== Diras1 – GTP-binding protein Di-Ras1, Mus musculus ==

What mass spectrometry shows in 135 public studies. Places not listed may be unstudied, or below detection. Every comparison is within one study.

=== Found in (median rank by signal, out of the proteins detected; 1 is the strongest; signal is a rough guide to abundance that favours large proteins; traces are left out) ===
- nucleus accumbens: #840 of 5400 (1 study)
- midbrain: #950 of 5100 (1 study)
- prefrontal cortex: #1400 of 5600 (4 studies, 530 to 1600)
- striatum: #1400 of 5700 (7 studies, 730 to 2900)
- olfactory bulb: #1400 of 5200 (2 studies, 1300 to 1500)
- brainstem: #1400 of 5000 (2 studies, 1300 to 1400)
- spinal cord: #1200 of 3400 (4 studies, 1100 to 3700)
- sciatic nerve: #1800 of 6700 (4 studies, 1400 to 2500)
- dentate gyrus: #1500 of 4700 (1 study)
- frontal cortex: #1500 of 4200 (3 studies, 720 to 3000)
- dorsal root ganglion: #2000 of 7900 (3 studies, 1900 to 2100)
- cerebellum: #1700 of 6000 (6 studies, 1200 to 2500)
- brain: #1700 of 5800 (35 studies, middle half 1300 to 2100)
- hippocampal neurons: #1900 of 7300 (2 studies, 1700 to 2200)
- ventral tegmental area: #1300 of 3200 (1 study)
- primary neurons: #2300 of 9200 (1 study)
- cortex: #1600 of 4200 (3 studies, 1200 to 2100)
- neural retina: #2000 of 6200 (2 studies, 2000 to 2100)
- thalamus: #2500 of 8800 (1 study)
- corpus callosum: #1900 of 5100 (2 studies, 1600 to 2200)
- hypothalamus: #2200 of 6300 (5 studies, 1500 to 2400)
- hippocampus: #1900 of 4800 (33 studies, middle half 1600 to 2300)
- cultured hippocampal neurons: #1800 of 4400 (1 study)
- peripheral nerve: #1600 of 2900 (1 study)
- cerebral cortex: #2400 of 6500 (10 studies, middle half 1900 to 2900)
- retina: #2200 of 5400 (6 studies, 1800 to 3100)
- forebrain excitatory neurons: #2300 of 4700 (1 study)
- cortical neurons: #3200 of 6900 (3 studies, 2500 to 3800)
- hippocampal CA pyramidal cell layer: #2600 of 3800 (1 study)
- circle of Willis: #2800 of 4000 (1 study)
- forebrain: #4700 of 7600 (1 study)

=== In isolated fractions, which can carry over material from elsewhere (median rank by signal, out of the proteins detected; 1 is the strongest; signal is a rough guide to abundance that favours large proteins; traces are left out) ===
- striatum, synaptosomes: #800 of 7800 (1 study)
- brain, synaptic vesicles: #730 of 3100 (1 study)
- hippocampus, synaptosomes: #1100 of 5000 (1 study)
- cerebral cortex, cytosol: #1500 of 8200 (1 study)
- hippocampus, cytosol: #1500 of 7800 (1 study)
- cerebral cortex, synaptosomes: #2400 of 8100 (1 study)

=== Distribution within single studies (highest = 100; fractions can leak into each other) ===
- brain 100, liver 35, kidney 17
- brain 100, liver 30, kidney 28
- brain 100
- dorsal spinal cord 100, sciatic nerve 71, dorsal root ganglion 64
- tectum 100, frontal cortex 74, striatum 72, olfactory bulb 70, down to septum 49

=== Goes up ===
- 4 weeks vs 1 week of age, in brain of C57BL/6J mice: 1.6-fold (n=9)

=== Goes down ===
- chronic restraint stress vs no stress, both on Western diet, in frontal cortex of adult male C57BL/6 mice: 2.3-fold (n=8)
- Oat knockout vs heterozygous, in retina of Oat mutant mouse line: 1.9-fold (n=4)

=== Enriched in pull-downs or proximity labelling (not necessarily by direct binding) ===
- Advillin-Cre TurboID vs Cre-negative control, both given biotin water, in streptavidin pull-downs from L3-L5 dorsal root ganglia of adult mice fed biotin water: quantified only in TurboID neurons (n=8)
- APEX2 labeling vs APEX2-negative control, in streptavidin pull-downs from medial forebrain bundle of adult mice with APEX2 expressed in dopaminergic neurons: quantified only in MFB APEX2 (n=4)
- APEX2 labeling vs APEX2-negative control, in streptavidin pull-downs from striatum of adult mice with APEX2 expressed in dopaminergic neurons: quantified only in Str APEX2 (n=4)
- APEX2 labeling vs APEX2-negative control, in streptavidin pull-downs from ventral midbrain of adult mice with APEX2 expressed in dopaminergic neurons: quantified only in VM APEX2 (n=4)

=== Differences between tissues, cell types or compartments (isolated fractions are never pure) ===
- brain capillary fraction vs whole brain lysate, in Mus musculus: 6.4-fold lower (n=4)
- isolated brain endothelial cells vs full brain tissue, in Mus musculus: quantified only in Full brain (n=4)
- dorsal spinal cord vs dorsal root ganglia, in Mus musculus: 1.5-fold higher (n=6)
- kidney vs brain, in Mus musculus: 6.1-fold lower (n=2)
- kidney vs brain, in Mus musculus: 3.6-fold lower (n=2)
- liver vs brain, in Mus musculus: 2.9-fold lower (n=2)
- liver vs brain, in Mus musculus: 3.4-fold lower (n=2)